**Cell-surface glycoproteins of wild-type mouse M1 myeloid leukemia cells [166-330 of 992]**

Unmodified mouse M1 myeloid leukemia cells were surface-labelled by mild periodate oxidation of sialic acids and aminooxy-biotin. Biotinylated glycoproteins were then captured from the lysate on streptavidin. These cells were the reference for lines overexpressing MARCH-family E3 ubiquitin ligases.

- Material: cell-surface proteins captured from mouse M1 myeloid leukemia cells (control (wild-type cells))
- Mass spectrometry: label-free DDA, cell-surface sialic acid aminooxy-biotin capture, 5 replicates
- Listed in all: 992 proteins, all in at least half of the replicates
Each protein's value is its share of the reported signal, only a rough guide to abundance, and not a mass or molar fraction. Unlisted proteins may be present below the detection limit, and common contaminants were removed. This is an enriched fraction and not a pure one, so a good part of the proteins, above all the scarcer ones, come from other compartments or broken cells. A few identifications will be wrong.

Cd151 [O35566]: 770 ppm; Brip1os [Q6NXM5]: 760 ppm; env [P10404]: 750 ppm; Eef2 [P58252]: 750 ppm; Cd1d1/Cd1d2 [P11609]: 740 ppm; Rpn2 [Q9DBG6]: 730 ppm; Luc7l3 [Q5SUF2]: 720 ppm; Hspa9 [P38647]: 710 ppm; Cd200r1 [Q9ES57]: 710 ppm; Ifnar2 [O35664]: 700 ppm; Itgb7 [P26011]: 700 ppm; Ecpas [Q6PDI5]: 700 ppm; Cd86 [P42082]: 690 ppm; Abca7 [Q91V24]: 680 ppm; Adam15 [O88839]: 680 ppm; Cnnm4 [Q69ZF7]: 680 ppm; Scrib [Q80U72]: 680 ppm; Clcn3 [P51791]: 670 ppm; Slc44a1 [Q6X893]: 670 ppm; Ptprj [Q64455]: 670 ppm; Adgre1 [Q61549]: 660 ppm.
Ppp2r1a [Q76MZ3]: 660 ppm; Pdia6 [Q922R8]: 660 ppm; Nup210 [Q9QY81]: 640 ppm; Xpo1 [Q6P5F9]: 630 ppm; P4hb [P09103]: 630 ppm; Jak1 [P52332]: 630 ppm; Ganab [Q8BHN3]: 630 ppm; Sdha [Q8K2B3]: 630 ppm; Actb [P60710]: 620 ppm; Tmpo [Q61029]: 620 ppm; Hadha [Q8BMS1]: 610 ppm; Nomo1 [Q6GQT9]: 610 ppm; Canx [P35564]: 600 ppm; Cd300a [Q6SJQ0]: 600 ppm; Fmnl1 [Q9JL26]: 590 ppm; Cct3 [P80318]: 590 ppm; Tgfbr2 [Q62312]: 590 ppm; Lrrc8a [Q80WG5]: 580 ppm; Xpot [Q9CRT8]: 580 ppm; Creld2 [Q9CYA0]: 580 ppm; Galnt1 [O08912]: 580 ppm.
Igsf8 [Q8R366]: 580 ppm; Sec61a1 [P61620]: 570 ppm; Man2a1 [P27046]: 570 ppm; Tmem9 [Q9CR23]: 570 ppm; Pitrm1 [Q8K411]: 570 ppm; Il10rb [Q61190]: 550 ppm; Lrrc59 [Q922Q8]: 550 ppm; Oat [P29758]: 550 ppm; Cd5 [P13379]: 550 ppm; Cand1 [Q6ZQ38]: 550 ppm; Hspa8 [P63017]: 540 ppm; Pdia4 [P08003]: 540 ppm; Crlf2 [Q8CII9]: 540 ppm; 9430015G10Rik [Q99KU2]: 540 ppm; U2surp [Q6NV83]: 540 ppm; Tmem154 [Q8C4Q9]: 540 ppm; Entpd1 [P55772]: 540 ppm; Slc1a3 [P56564]: 540 ppm; Idh3a [Q9D6R2]: 530 ppm; Prpf40a [Q9R1C7]: 530 ppm; Ifngr1 [P15261]: 530 ppm.
Fam234a [Q8C0Z1]: 520 ppm; Eif4a1 [P60843]: 520 ppm; Lrrc8c [Q8R502]: 520 ppm; Atp1a3 [Q6PIC6]: 510 ppm; Prkcsh [O08795]: 510 ppm; Cd99l2 [Q8BIF0]: 510 ppm; Thrap3 [Q569Z6]: 500 ppm; Brd3 [Q8K2F0]: 500 ppm; Slc9a1 [Q61165]: 500 ppm; Brd4 [Q9ESU6]: 500 ppm; Itgax [Q9QXH4]: 490 ppm; Vcp [Q01853]: 490 ppm; Slc12a9 [Q99MR3]: 490 ppm; Niban2 [Q8R1F1]: 490 ppm; Ptgs1 [P22437]: 490 ppm; Ccdc47 [Q9D024]: 490 ppm; Cd244 [Q07763]: 480 ppm; Qsox2 [Q3TMX7]: 480 ppm; Acat1 [Q8QZT1]: 480 ppm; Tnpo1 [Q8BFY9]: 480 ppm; Itfg1 [Q99KW9]: 470 ppm.
Cd82 [P40237]: 470 ppm; Pccb [Q99MN9]: 470 ppm; Slc20a1 [Q61609]: 460 ppm; Galnt7 [Q80VA0]: 450 ppm; Acadl [P51174]: 450 ppm; Slc9a6 [A1L3P4]: 450 ppm; Phgdh [Q61753]: 450 ppm; Mfap3 [Q922T2]: 450 ppm; Rnf149 [Q3U2C5]: 450 ppm; Tmem94 [Q7TSH8]: 440 ppm; Epha7 [Q61772]: 440 ppm; Slc20a2 [Q80UP8]: 430 ppm; Aco2 [Q99KI0]: 430 ppm; Mdh2 [P08249]: 430 ppm; Mgat1 [P27808]: 420 ppm; Cd53 [Q61451]: 420 ppm; Slc7a11 [Q9WTR6]: 420 ppm; Slco4a1 [Q8K078]: 420 ppm; Ddx46 [Q569Z5]: 420 ppm; Mgat2 [Q921V5]: 420 ppm; Pira2 [A2NTJ9]: 410 ppm.
Ece1 [Q4PZA2]: 410 ppm; Kpna2 [P52293]: 410 ppm; Rhbdf2 [Q80WQ6]: 410 ppm; Lrp8 [Q924X6]: 410 ppm; Atp2b1 [G5E829]: 410 ppm; Pvr [Q91WP1]: 410 ppm; Ddost [O54734]: 400 ppm; Antxr2 [Q6DFX2]: 400 ppm; Aldh2 [P47738]: 390 ppm; St14 [P56677]: 390 ppm; Pecam1 [Q08481]: 390 ppm; Ltbr [P50284]: 380 ppm; BC057193 [Q6PG71]: 370 ppm; Emc1 [Q8C7X2]: 370 ppm; Ptprk [P35822]: 370 ppm; Gart [Q64737]: 370 ppm; Tmx3 [Q8BXZ1]: 370 ppm; Kiaa0319l [Q8K135]: 370 ppm; Ubr4 [A2AN08]: 360 ppm; Acaa1a/Acaa1b [Q921H8]: 360 ppm; U2af2 [P26369]: 360 ppm.
Cct6a [P80317]: 360 ppm; Tyro3 [P55144]: 360 ppm; Ipo7 [Q9EPL8]: 360 ppm; Uqcrc1 [Q9CZ13]: 360 ppm; Slc6a9 [P28571]: 360 ppm; Gna13 [P27601]: 360 ppm; Orai1 [Q8BWG9]: 350 ppm; Atxn10 [P28658]: 350 ppm; Xpo5 [Q924C1]: 350 ppm; Rac2 [Q05144]: 350 ppm; Bzw2 [Q91VK1]: 350 ppm; Pigg [D3Z4I0]: 350 ppm; Pcyox1l [Q8C7K6]: 340 ppm; Atrn [Q9WU60]: 340 ppm; Uqcrc2 [Q9DB77]: 340 ppm; Ywhae [P62259]: 330 ppm; Dock11 [A2AF47]: 330 ppm; Slc31a1 [Q8K211]: 330 ppm; Slc52a2 [Q9D8F3]: 330 ppm; Plaur [P35456]: 330 ppm; Adgrl1 [Q80TR1]: 330 ppm.
Cyrib [Q921M7]: 330 ppm; Pmpcb [Q9CXT8]: 330 ppm; Nagpa [Q3TDF9]: 330 ppm; Megf9 [Q8BH27]: 330 ppm; Treml2 [Q2LA85]: 320 ppm; Mcm3 [P25206]: 320 ppm; Slc43a1 [Q8BSM7]: 320 ppm; Dip2b [Q3UH60]: 320 ppm; Slc25a13 [Q9QXX4]: 320 ppm; Calu [O35887]: 320 ppm; Cd14 [P10810]: 320 ppm; Tcof1 [O08784]: 310 ppm; Transmembrane protein C1orf162 homolog (Q3U7U4): 310 ppm; Clptm1 [Q8VBZ3]: 310 ppm; Cfl1 [P18760]: 310 ppm; Il1r1 [P13504]: 310 ppm; Rps3 [P62908]: 310 ppm; Rell1 [Q8K2J7]: 310 ppm.